GLYMA_10G039000 (Succinate--CoA ligase) in Glycine max [I1L8G3]

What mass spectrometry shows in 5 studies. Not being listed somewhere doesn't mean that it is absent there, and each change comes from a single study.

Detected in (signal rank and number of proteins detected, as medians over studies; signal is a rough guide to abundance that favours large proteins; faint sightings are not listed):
• root [rank 310 of 5500 (1 study)]
• radicle [rank 320 of 3100 (1 study)]
• leaf [rank 690 of 4500 (2 studies, 410 to 970)]
• tofu [rank 660 of 1300 (1 study)]